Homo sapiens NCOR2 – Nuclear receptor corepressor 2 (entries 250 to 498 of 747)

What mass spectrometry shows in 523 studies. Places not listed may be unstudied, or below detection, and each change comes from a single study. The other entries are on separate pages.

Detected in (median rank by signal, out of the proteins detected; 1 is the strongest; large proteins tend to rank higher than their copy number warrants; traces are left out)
LS1034 cells  rank 3700 of 7900 (1 study)
HCT116 cells  rank 3400 of 6700 (13 studies, middle half 2300 to 3500)
A549-ACE2 cells (Homo sapiens with Severe acute respiratory syndrome-related coronavirus)  rank 3100 of 5700 (1 study)
iPSC-derived myoblasts  rank 3200 of 5700 (1 study)
OCI-AML5 cells  rank 3200 of 5900 (1 study)
prostate cancer organoids  rank 3500 of 7100 (1 study)
PL-21 cells  rank 3200 of 5700 (1 study)
T24 cells  rank 3700 of 7700 (2 studies, 3400 to 4100)
THP-1 cells  rank 3300 of 6100 (7 studies, 1900 to 4300)
iPSC-derived macrophages  rank 3600 of 7200 (2 studies, 3400 to 3800)
iPSC-derived astrocytes  rank 3600 of 6900 (3 studies, 2800 to 4500)
Ramos cells  rank 3500 of 6700 (2 studies, 3100 to 3900)
Huh7 cells  rank 3600 of 7000 (4 studies, 1200 to 4400)
SW620 cells  rank 3700 of 7300 (2 studies, 2700 to 4700)
iPSC-derived midbrain progenitor cells  rank 3500 of 6700 (1 study)
midbrain organoids  rank 3400 of 6300 (1 study)
monocytes  rank 2700 of 3900 (1 study)
HFF-1 cells  rank 3700 of 7200 (2 studies, 2700 to 4600)
SET-2 cells  rank 3400 of 5900 (1 study)
induced neurons  rank 3800 of 7600 (3 studies, 2600 to 4700)
NCI-H660 cells  rank 4300 of 9500 (1 study)
peripheral blood leukemia cells  rank 3300 of 5600 (2 studies, 3000 to 3500)
colorectal tumor  rank 4000 of 8000 (2 studies, 3800 to 4100)
SD-1 cells  rank 3400 of 5700 (1 study)
Flp-In T-REx 293 cells  rank 4100 of 8300 (1 study)
SEM cells  rank 4000 of 8100 (1 study)
hESC-derived organoids  rank 3800 of 7200 (1 study)
DKFZ-BT66 cells  rank 3400 of 5700 (1 study)
NB4 cells  rank 3500 of 6000 (1 study)
UT-7 cells  rank 3400 of 5900 (1 study)
cholangiocytes  rank 3900 of 7500 (1 study)
adrenal gland  rank 3800 of 6900 (2 studies, 3700 to 3800)
ovarian tumor  rank 4100 of 8100 (2 studies, 3200 to 5000)
iPSC-derived neural cells  rank 4100 of 8300 (1 study)
HEL cells  rank 3400 of 5500 (1 study)
aortic smooth muscle cells  rank 3300 of 5300 (1 study)
iPSC-derived endothelial cells  rank 3800 of 6700 (1 study)
synovial membrane  rank 3800 of 7000 (1 study)
SW480 cells  rank 3700 of 6500 (5 studies, 2700 to 5900)
SK-N-SH cells (Homo sapiens with Severe acute respiratory syndrome coronavirus 2)  rank 3200 of 4600 (1 study)
VL-17A cells  rank 3600 of 6100 (1 study)
MM1 cells  rank 3600 of 5900 (1 study)
NT2-D1 cells  rank 3200 of 4800 (1 study)
SK-MEL-2 cells  rank 4200 of 8000 (1 study)
MM6 cells  rank 3600 of 5900 (1 study)
peripheral blood mononuclear cells  rank 3600 of 5900 (3 studies, 2800 to 4200)
ML-2 cells  rank 3600 of 5800 (1 study)
colorectal cancer organoids  rank 3700 of 6300 (2 studies, 3300 to 4100)
IMR-90 cells  rank 4100 of 7500 (1 study)
KM12 cells  rank 3900 of 6700 (1 study)
SKM-1 cells  rank 3700 of 6000 (1 study)
HEK293T cells  rank 4000 of 7200 (15 studies, middle half 3500 to 4800)
GSC456 glioblastoma stem cells  rank 4000 of 7000 (1 study)
head and neck squamous cell carcinoma tumor  rank 4600 of 9200 (1 study)
HMy2.C1R cells  rank 4300 of 7700 (1 study)
Flp-In 293 cells  rank 4300 of 7700 (1 study)
HEK293 cells  rank 4100 of 7100 (15 studies, middle half 3200 to 4600)
LNCaP AI cells  rank 4100 of 6700 (1 study)
T-REx-293 cells  rank 4700 of 8900 (1 study)
bone marrow mesenchymal stromal cells  rank 3800 of 5800 (1 study)
articular chondrocytes  rank 4200 of 7200 (1 study)
peripheral blood AML blasts  rank 3700 of 5500 (1 study)
pancreas  rank 3900 of 6200 (1 study)
cerebral organoids  rank 4100 of 6800 (3 studies, 3100 to 4800)
MOLM-13 cells  rank 4400 of 7600 (2 studies, 3200 to 5500)
hepatic stellate cells  rank 4000 of 6400 (1 study)
choroid plexus organoids  rank 4000 of 6300 (1 study)
Ewing sarcoma xenograft tumors (Homo sapiens with Mus musculus)  rank 3800 of 5600 (1 study)
HAP1 cells  rank 4300 of 7200 (7 studies, 1800 to 4800)
QBI-293 cells  rank 4300 of 7000 (1 study)
A431 cells  rank 4500 of 8000 (2 studies, 3800 to 5300)
Huh7 cells (Homo sapiens with MERS coronavirus)  rank 4200 of 6900 (1 study)
GP2d cells  rank 4200 of 6700 (1 study)
metastatic pancreatic ductal adenocarcinoma tumor  rank 4400 of 7000 (1 study)
MV4-11 cells  rank 4300 of 6700 (5 studies, 2000 to 4900)
bone marrow plasma cells  rank 4100 of 5900 (1 study)
exocrine pancreas  rank 4300 of 6700 (1 study)
MIA PaCa-2 cells  rank 4700 of 7800 (2 studies, 3700 to 5600)
A2780 cells  rank 4600 of 7600 (2 studies, 4500 to 4700)
organotypic epidermis  rank 4300 of 6700 (1 study)
cultured adipocytes  rank 4100 of 6000 (1 study)
CD4+ T cells  rank 4700 of 7700 (1 study)
mobilized peripheral blood CD34+ cells  rank 5000 of 8300 (1 study)
cultured cancer cells  rank 5000 of 8300 (1 study)
liver sinusoidal endothelial cells  rank 4600 of 6800 (1 study)
NCI-H1975 cells  rank 4900 of 7900 (1 study)
LPS141 cells  rank 4600 of 6600 (1 study)
RKO cells  rank 4800 of 7300 (3 studies, 3700 to 5100)
DLD-1 cells  rank 5600 of 9300 (2 studies, 5100 to 6100)
iPSC-derived neuronal cells  rank 5100 of 7600 (1 study)
NCI-H2030 cells  rank 5300 of 7900 (1 study)
leukemic stem/progenitor cells  rank 5300 of 7800 (1 study)
endothelial colony forming cells  rank 5600 of 8300 (1 study)
SW1463 cells  rank 5900 of 8600 (1 study)

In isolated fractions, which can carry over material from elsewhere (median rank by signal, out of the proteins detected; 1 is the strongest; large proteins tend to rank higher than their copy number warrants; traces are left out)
fibroblasts, nucleus  rank 250 of 6600 (1 study)
fibroblasts, nucleus (Homo sapiens with Murine respirovirus)  rank 250 of 6600 (1 study)
U2OS cells, microtubule-enriched residue  rank 330 of 2800 (1 study)
naive pluripotent stem cells, chromatin  rank 820 of 5600 (1 study)
PC-3 cells, membranes  rank 940 of 4600 (1 study)
fibroblasts, organelles  rank 1500 of 6700 (1 study)
fibroblasts, cytosol  rank 1700 of 6100 (1 study)
fibroblasts, organelles (Homo sapiens with Murine respirovirus)  rank 1800 of 6700 (1 study)

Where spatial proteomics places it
nucleus  U2OS cells, NCI-H1568 cells, NCI-H1975 cells, NCI-H2009 cells, NCI-H727 cells, Flp-In 293 cells, HEK293 cells, iNeurons, CFBE41o- cells
nucleosol  HCC827 cells, MCF7 cells, NCI-H322 cells

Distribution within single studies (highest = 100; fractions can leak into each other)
HT-29 cells 100, induced pluripotent stem cells 69, RKO cells 25
KG-1a cells 100, KG-1 cells 74, PLB-985 cells 63, EOL-1 cells 63, down to HL-60 cells 18
SH-4 cells 100, SK-MEL-1 cells 87, A375 cells 67, SK-MEL-3 cells 39, down to G-361 cells 32
SU.86.86 cells 100, KYSE-270 cells 32, COR-L24 cells 23, TT cells 17
RPE1 cells 100, U2OS cells 97, HCT116 cells 43, HEK293T cells 23
SNU-182 cells 100, HLF cells 97, PH5CH hepatocytes 79, HLE cells 54, down to HuH-1 cells 5
SK-MEL-147 cells 100, BLM cells 97, MCF7 cells 87, LPS141 cells 84, down to NCI-H2030 cells 33
SW1990 cells 100, HPAC cells 73, AsPC-1 cells 49, PANC-1 cells 43, down to MIA PaCa-2 cells 11
A549 cells 100, U2OS cells 60, GAMG cells 36, LNCaP cells 32, down to RKO cells 6
SNU-182 cells 100, HLF cells 97, PH5CH cells 78, PH5CH-LTm cells 67, down to HuH-1 cells 5
fractions of HEK293T cells: SEC61b-positive ER membrane vesicles 100, microsomes 21, whole 15

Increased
doxycycline-induced EWSR1-FLI1 knockdown vs untreated [human A673 Ewing sarcoma cells with doxycycline-inducible EWSR1-FLI1 shRNA]: 2.2-fold (n=3)
EBV infection (4 days) vs uninfected [primary B cells isolated from human peripheral blood and cultured]: 1.5-fold (n=3)
EBV infection (7 days) vs uninfected [primary B cells isolated from human peripheral blood and cultured]: 1.4-fold (n=3)
EBV infection (28 days) vs uninfected [primary B cells isolated from human peripheral blood and cultured]: 1.4-fold (n=3)
doxycycline-induced EWSR1-FLI1 knockdown vs untreated [human CHLA-10 Ewing sarcoma cells with doxycycline-inducible EWSR1-FLI1 shRNA]: 1.6-fold (n=3)
doxycycline-induced EWSR1-FLI1 knockdown vs untreated [human EW-22 Ewing sarcoma cells with doxycycline-inducible EWSR1-FLI1 shRNA]: 1.7-fold (n=3)
doxycycline-induced EWSR1-FLI1 knockdown vs untreated [human EW-7 Ewing sarcoma cells with doxycycline-inducible EWSR1-FLI1 shRNA]: 2.7-fold (n=3)
MG132 (from 2 h after infection) vs no MG132, in vaccinia virus infection at 12 h [human HFFF-TERT fibroblasts]: 1.4-fold (n=3)
passage 0 vs day 17 of differentiation [human induced pluripotent stem cells differentiated into keratinocytes in culture]: 1.7-fold (n=5)
TGF-β1 vs untreated [human LX-2 hepatic stellate cell line lysates]: 1.6-fold (n=6)
TGF-β1 (10 days) vs untreated [human MCF10A cells]: 1.5-fold (n=2)
hydroxychloroquine vs water control [human MIA PaCa-2 pancreatic cancer cells]: quantified only in HCQ (n=3)
radioresistant OE33R vs parental radiosensitive OE33P [human OE33 oesophageal adenocarcinoma cells]: 1.7-fold (n=4)
doxycycline-induced EWSR1-FLI1 knockdown vs untreated [human RD-ES Ewing sarcoma cells with doxycycline-inducible EWSR1-FLI1 shRNA]: 1.9-fold (n=3)
laminar shear stress vs static [human umbilical vein endothelial cells (HUVEC) cultured under flow or static conditions]: 2.9-fold (n=4)

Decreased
PeS-9 (4 µM, 48 h) vs DMSO vehicle [human 22Rv1 prostate cancer cells]: 2.7-fold (n=3)
22Rv1 prostate cancer cells vs benign RWPE-1 cells, both in MEM [human 22Rv1 prostate cancer cells vs human RWPE-1 benign prostate epithelial cells]: 1.7-fold (n=3)
CR-1-31-B (10 nM, 36 h) vs DMSO [human A375 melanoma cells]: 1.9-fold (n=4)
CR-1-31-B (10 nM, 36 h) vs DMSO [BRAF-inhibitor-resistant human A375R melanoma cells selected with PLX4032]: 1.5-fold (n=4)
PR8 virus with NS1 F103/M106 infection vs mock [human A549 cells]: 1.6-fold (n=6)
RTCB knockout vs non-targeting control, both pre-treated with interferon alpha [human A549 lung adenocarcinoma cells pre-treated with interferon alpha]: 1.6-fold (n=4)
PRDX6 knockdown vs control siRNA [human A549 lung carcinoma cells]: quantified only in Control (n=3)
doxycycline-induced EWSR1-ERG knockdown vs untreated [human CHLA-25 Ewing sarcoma cells with doxycycline-inducible EWSR1-ERG shRNA]: 2.7-fold (n=3)
cortical organoids (IDMA medium) vs undifferentiated iPSCs [10-week cortical organoids differentiated from human induced pluripotent stem cells vs human induced pluripotent stem cells (UCLiOO017-A-1 line)]: 30-fold (n=3)
covalent PIN1 inhibitor CL41 vs DMSO [cultured human cells]: 1.5-fold (n=2)
rosiglitazone vs solvent control [adipocytes differentiated in culture from stromal vascular fraction cells of human subcutaneous adipose tissue]: 2.5-fold (n=7)
doxycycline-induced EWSR1-ERG knockdown vs untreated [human EW-3 Ewing sarcoma cells with doxycycline-inducible EWSR1-ERG shRNA]: 1.6-fold (n=3)
5 µM FRB44 vs untreated [patient-derived GNS166 glioma stem cells cultured as adherent neural stem cell cultures]: 1.6-fold (n=4)
5 µM FRB56 vs untreated [patient-derived GNS166 glioma stem cells cultured as adherent neural stem cell cultures]: 1.6-fold (n=4)
YRDC knockdown vs control knockdown, both in high threonine medium [human GSC456 glioblastoma stem cells]: 1.4-fold (n=4)
BRG1 knockout after 8 months vs early time point [human HCT116 colorectal cancer cells]: 1.5-fold (n=2)
auxin-induced UPF1 depletion (24 h) vs DMSO [human HCT116 cells with auxin-inducible degron-tagged UPF1]: 1.9-fold (n=4)
FLAG-UPF3A overexpression vs wild type [human HEK293 cells]: quantified only in wild type (n=4)
MG132 vs DMSO in cysteine-free medium [human HEK293T cells]: 1.7-fold (n=4)
MVA infection (18 h) vs mock-infected [human HFFF-TERT telomerase-immortalised foreskin fibroblasts]: 1.5-fold (n=2)
MVA infection with cytosine arabinoside (18 h) vs mock-infected [human HFFF-TERT telomerase-immortalised foreskin fibroblasts]: 1.6-fold (n=2)
narciclasine (24 h) vs DMSO [human HMC3 microglial cells]: 2.5-fold (n=3)
Torin2 (24 h) vs DMSO [human HMC3 microglial cells]: 2.1-fold (n=3)
miR-940 overexpression vs control pre-miR transfection [human HT-1080 fibrosarcoma cells]: 3.2-fold (n=4)
ionizing radiation-induced senescence vs proliferating cells [human hTERT RPE-1 retinal pigment epithelial cells]: 2.4-fold (n=4)
replicative senescent vs proliferative [NP-40-insoluble fraction of human IMR90 lung fibroblasts]: 1.6-fold (n=4)
replicative senescent vs proliferative, both ATP-supplemented [NP-40-insoluble fraction of human IMR90 lung fibroblasts]: 1.5-fold (n=4)
Inflachromene (5 days) vs untreated [proliferative early-passage human IMR90 lung fibroblasts]: 2-fold (n=3)
DMAG-17 (3 days) vs untreated [proliferative early-passage human IMR90 lung fibroblasts]: 1.7-fold (n=3)
serum starvation (0.01% FBS, 1 day) vs complete medium [proliferative early-passage human IMR90 lung fibroblasts]: 1.8-fold (n=3)
induced hepatocytes vs iPSCs, both control [induced hepatocytes differentiated from human iPSCs in culture vs human induced pluripotent stem cells]: 1.6-fold (n=5)
day 2 vs day 0 of neuronal differentiation [H9 human embryonic stem cells differentiating into induced neurons by NGN2 induction]: 1.6-fold (n=2)
day 4 vs day 0 of neuronal differentiation [H9 human embryonic stem cells differentiating into induced neurons by NGN2 induction]: 1.4-fold (n=2)
day 6 vs day 0 of neuronal differentiation [H9 human embryonic stem cells differentiating into induced neurons by NGN2 induction]: 1.4-fold (n=2)
day 8 vs day 0 of neuronal differentiation [H9 human embryonic stem cells differentiating into induced neurons by NGN2 induction]: 1.9-fold (n=2); this study has 2 more such comparisons
ATG12 knockout vs wild type [human H9 embryonic stem cell-derived induced neurons at day 20 of differentiation]: 1.3-fold (n=4)
day 7 of neuronal induction vs undifferentiated iPSCs [human iPSC-derived cells carrying doxycycline-inducible NGN2, cultured feeder-free]: 2.4-fold (n=3)
day 14 of neuronal induction vs undifferentiated iPSCs [human iPSC-derived cells carrying doxycycline-inducible NGN2, cultured feeder-free]: 3.1-fold (n=3)
day 60 vs day 5 of maturation, cTnC D65A mutant [human iPSC-derived cardiomyocytes]: 6.7-fold (n=3)
day 17 of differentiation vs day 0 [human induced pluripotent stem cells differentiated into keratinocytes in culture]: 1.5-fold (n=5)
day 7 of neuronal differentiation vs undifferentiated iPSCs [human KOLF2.1J iPSCs differentiated into neurons in culture]: 2.5-fold (n=5)
day 28 of neuronal differentiation vs undifferentiated iPSCs [human KOLF2.1J iPSCs differentiated into neurons in culture]: 3.1-fold (n=5)
day 5 vs day 0 of doxycycline-induced NGN3 differentiation [human NGN3-inducible iPSC-derived neurons (NGN3m line) differentiated in culture]: 2.2-fold (n=3)
day 5 vs day 3 of doxycycline-induced NGN3 differentiation [human NGN3-inducible iPSC-derived neurons (NGN3m line) differentiated in culture]: 2.8-fold (n=3)
day 4 of differentiation vs day 0 iPSCs [human Ff-I01 iPSCs differentiated into hepatocyte-like cells in 2D culture]: 1.5-fold (n=2)
day 7 of differentiation vs day 0 iPSCs [human Ff-I01 iPSCs differentiated into hepatocyte-like cells in 2D culture]: 1.4-fold (n=3)
day 9 of differentiation vs day 0 iPSCs [human Ff-I01 iPSCs differentiated into hepatocyte-like cells in 2D culture]: 1.7-fold (n=3)
day 11 of differentiation vs day 0 iPSCs [human Ff-I01 iPSCs differentiated into hepatocyte-like cells in 2D culture]: 1.3-fold (n=3); this study has 2 more such comparisons
compound T (48 h) vs DMSO [human LNCaP cells]: 1.8-fold (n=3)
A-83-01 vs no inhibitor, both with TGFb [human LX2 hepatic stellate cells]: 1.6-fold (n=3)
STARD7 shRNA knockdown vs control shRNA [human MCF7 breast cancer cells]: 3.2-fold (n=3)
long-term estrogen-deprived (LTED) vs parental, both serum-starved and unstimulated [human MCF7 breast cancer cells]: 1.8-fold (n=3)
long-term estrogen-deprived (LTED) cells in their own estrogen-free medium vs parental cells in normal medium [human MCF7 breast cancer cells]: 2.1-fold (n=3)
long-term estrogen deprivation vs parental regular medium [human MCF7 breast cancer cells]: 2.7-fold (n=3)
IFNγ (250 U/ml, 48 h) vs untreated [human MD55A3 melanoma cells]: 3.7-fold (n=2)
palbociclib (7 days) vs DMSO, in serum-containing medium [human MDA-MB-231 breast cancer cells]: 1.5-fold (n=2)
palbociclib (7 days) vs DMSO, serum-free medium for the last 24 h [human MDA-MB-231 breast cancer cells]: 1.5-fold (n=3)
radioresistant vs parental (radiosensitive) [human MDA-MB-231 triple-negative breast cancer cells]: 1.6-fold (n=3)
DNMT3L knockout vs wild type [chromatin-enriched fraction of human H9 naive pluripotent stem cells]: 1.7-fold (n=3)
compound T (48 h) vs DMSO [human NCI-H660 cells]: 1.5-fold (n=3)
day 59 duct-like organoids vs day 13 pancreatic progenitors [pancreatic cells differentiated in vitro from human embryonic stem cell line HUES8]: 1.5-fold (n=3)
compound T (48 h) vs DMSO [human PC3 cells]: 1.8-fold (n=3)
β-boswellic acid (50 µM, 48 h) vs untreated [human PC-3 prostate cancer cells]: 1.6-fold (n=3)
STAU1 knockdown vs control [human RD embryonal rhabdomyosarcoma cells]: 2.4-fold (n=3)
day 3 vs day 0 of neuronal induction, 2D culture [human ReNcell neural stem cells differentiated into neurons]: 1.5-fold (n=2)
day 8 vs day 0 of neuronal induction, 2D culture [human ReNcell neural stem cells differentiated into neurons]: 1.7-fold (n=2)
day 18 vs day 0 of neuronal induction, 2D culture [human ReNcell neural stem cells differentiated into neurons]: 1.8-fold (n=2)
day 8 vs day 0 of neuronal induction, 3D culture [human ReNcell neural stem cells differentiated into neurons]: 1.6-fold (n=2)
day 18 vs day 0 of neuronal induction, 3D culture [human ReNcell neural stem cells differentiated into neurons]: 1.9-fold (n=2)
48 h after enzymatic dissociation vs undissociated monolayer [human induced pluripotent stem cell-derived retinal pigment epithelium monolayers]: 1.4-fold (n=3)
KSFM vs MEM culture medium in RWPE-1 cells [human RWPE-1 benign prostate epithelial cells]: 1.5-fold (n=3)
10 µM TBBPA vs DMSO (4 days) [in vitro differentiated human SGBS adipocytes]: 1.5-fold (n=4)
10 µM TBBPA vs DMSO (8 days) [in vitro differentiated human SGBS adipocytes]: 2.9-fold (n=4)
10 µM TCBPA vs DMSO (8 days) [in vitro differentiated human SGBS adipocytes]: 1.8-fold (n=4)
10-fold excess cysteine vs complete medium (24 h) [human SKBR3 cells]: 1.7-fold (n=3)
MZ1-resistant vs parental [human SUM159 breast cancer cells]: 1.6-fold (n=4)
Semliki Forest virus infection vs mock [human THP-1 cells]: 3.1-fold (n=4)
10 µM L41 (72 h) vs untreated [human U251 glioblastoma cells]: 1.7-fold (n=3)
H2O2 (60 min) vs untreated [chromatin fraction of human U2OS cells]: 1.7-fold (n=4)
100 mM ethanol for 48 h vs untreated [human VL-17A cells (HepG2 derivative overexpressing alcohol dehydrogenase and CYP2E1)]: 1.6-fold (n=5)
etoposide-resistant WERI-ETOR vs parental WERI-RB1 [human WERI-RB1 retinoblastoma cells]: 1.8-fold (n=5)
aging vs control [human WI-38 fibroblast cells]: 2.3-fold
miR-141 overexpression vs scrambled control [human WPMY-1 prostate stromal cells]: 1.5-fold (n=3)

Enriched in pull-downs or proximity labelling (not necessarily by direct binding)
ARNTL pull-down vs IgG, enzalutamide-resistant 42D cells [RIME pull-downs from human 42D enzalutamide-resistant prostate cancer cells]: quantified only in ARNTL 42D (n=4)
N-terminal miniTurbo-SOX10 pull-down vs NLS-miniTurbo control [streptavidin pull-downs of biotinylated proteins from human A375 melanoma cells expressing miniTurbo-tagged SOX10 vs streptavidin pull-downs of biotinylated proteins from human A375 melanoma cells expressing nuclear-localized miniTurbo]: quantified only in mT-SOX10 (n=3)
BRD9-TurboID vs mCherry-TurboID control [streptavidin pull-downs of biotinylated proteins from human A549 cells expressing BRD9-TurboID vs streptavidin pull-downs of biotinylated proteins from human A549 cells expressing mCherry-TurboID]: 4.8-fold (n=3)
PU.1-BirA vs NLS-BirA [BirA fusion streptavidin pull-downs from human CTV-1 cells]: 4.4-fold (n=3)
PU.1 ΔQ-BirA vs NLS-BirA [BirA fusion streptavidin pull-downs from human CTV-1 cells]: 3.5-fold (n=3)
RING1B pull-down vs IgG control, cycling cells [anti-RING1B pull-downs from human fibroblasts vs anti-IgG pull-downs from human fibroblasts]: quantified only in Cycling RING1B (n=3)
RING1B pull-down vs IgG control, quiescent cells [anti-RING1B pull-downs from human fibroblasts vs anti-IgG pull-downs from human fibroblasts]: quantified only in Quiescent RING1B (n=3)
BirA*-GR pull-down vs BirA* alone, both with dexamethasone [BioID streptavidin pull-downs of BirA*-GR from human Flp-In T-REx 293 cells vs streptavidin pull-downs of BirA* control from human Flp-In T-REx 293 cells]: 20-fold (n=2)
BirA*-FTO pull-down vs NLS-BirA* [streptavidin BioID pull-downs from human HEK293 T-REx Flp-In cells]: 2-fold (n=4)
BirA*-ALKBH5 pull-down vs BirA* alone [streptavidin BioID pull-downs from human HEK293 T-REx Flp-In cells]: quantified only in ALKBH5 bait (n=3)
BirA*-CAPAM pull-down vs BirA* alone [streptavidin BioID pull-downs from human HEK293 T-REx Flp-In cells]: 25-fold (n=3)
BirA*-CAPAM pull-down vs NLS-BirA* [streptavidin BioID pull-downs from human HEK293 T-REx Flp-In cells]: 17-fold (n=3); this study has 3 more such comparisons
TurboID-PARP7 pull-down vs parental cells without TurboID [streptavidin pull-downs of biotinylated proteins from human HAP1 cells]: quantified only in TurboID-PARP7 (n=3)
EYA4-APEX vs cytosolic APEX [APEX proximity-labelling streptavidin pull-downs from human HEK293 cells expressing mu-opioid receptor]: 4.7-fold (n=3)
EPOP L40A pull-down vs GFP alone [anti-FLAG pull-downs from human HEK293 cells stably expressing FLAG-HA-EPOP vs anti-FLAG pull-downs from human HEK293 cells stably expressing FLAG-HA-GFP]: 16-fold (n=4)
EPOP C-terminal mutant pull-down vs GFP alone [anti-FLAG pull-downs from human HEK293 cells stably expressing FLAG-HA-EPOP vs anti-FLAG pull-downs from human HEK293 cells stably expressing FLAG-HA-GFP]: 12-fold (n=4)
BirA*Flag-tLT330 pull-down vs BirA*Flag alone [streptavidin pull-downs from human HEK293 cells]: 4.3-fold (n=3)
HDAC1-BirA* pull-down vs BirA*-NLS [streptavidin pull-downs from human HEK293T cells transiently expressing BirA* fusion proteins]: 2.5-fold (n=3)
BirA*-CoREST1 pull-down vs BirA*-NLS [streptavidin pull-downs from human HEK293T cells transiently expressing BirA* fusion proteins]: 3.4-fold (n=3)
N-terminal BirA-PAX3-FOXO1 proximity labelling vs BirA alone [streptavidin pull-downs of biotinylated proteins from human HEK293T cells]: 26-fold (n=4)
C-terminal BirA-PAX3-FOXO1 proximity labelling vs BirA alone [streptavidin pull-downs of biotinylated proteins from human HEK293T cells]: 78-fold (n=4)
BioID-Myc-EYA4 pull-down vs BioID-Myc alone [streptavidin pull-downs of biotinylated proteins from human HEK293T cells expressing BioID-Myc constructs]: 10-fold (n=4)
MAFG miniTurbo pull-down (DMSO) vs NLS-miniTurbo control [streptavidin pull-downs of biotinylated proteins from human HEK293T cells expressing miniTurbo fusions]: 33-fold (n=2)
ZNF746 miniTurbo pull-down (DMSO) vs NLS-miniTurbo control [streptavidin pull-downs of biotinylated proteins from human HEK293T cells expressing miniTurbo fusions]: 58-fold (n=3)
TTP zinc-finger mutant-APEX2 pull-down vs GFP-APEX2 control [streptavidin pull-downs of APEX2-labelled proteins from doxycycline-induced human HEK293T cells expressing APEX2 fusion constructs]: 3-fold (n=3)
NUDT5-3xFlag pull-down vs untagged control pull-down [anti-FLAG pull-downs from human HEK293T cells]: 9-fold (n=3, technical repeats)
NUDT5 Y74F-3xFlag pull-down vs untagged control pull-down [anti-FLAG pull-downs from human HEK293T cells]: 11-fold (n=3, technical repeats)
MYB ChIP vs IgG ChIP, both DMSO-treated [ChIP pull-downs of crosslinked chromatin from human Jurkat cells]: 22-fold (n=4)
MYB ChIP vs IgG ChIP, both dTAG-treated [ChIP pull-downs of crosslinked chromatin from human Jurkat cells]: 9.3-fold (n=4)
ARNTL pull-down vs IgG, cells in FBS [RIME pull-downs from human LNCaP prostate cancer cells]: 3.2-fold (n=4)
ARNTL pull-down vs IgG, cells treated with enzalutamide for 48 h [RIME pull-downs from human LNCaP prostate cancer cells]: 8.4-fold (n=4)
FOXA1-BioID vs GFP-BioID [streptavidin pull-downs of BioID fusions from human LNCaP cells]: 9.1-fold (n=3)
BirA-YAP pull-down vs BirA empty [streptavidin BioID pull-downs from human LX-2 hepatic stellate cells]: 4.2-fold (n=3)
BirA-TAZ pull-down vs BirA empty [streptavidin BioID pull-downs from human LX-2 hepatic stellate cells]: 23-fold (n=3)
MAF long isoform-BioID2-HA pull-down vs myc-BioID2 alone [streptavidin pull-downs of biotinylated proteins from human MCF7 cells]: 88-fold (n=2)
MAF short isoform-BioID2-HA pull-down vs myc-BioID2 alone [streptavidin pull-downs of biotinylated proteins from human MCF7 cells]: 65-fold (n=2)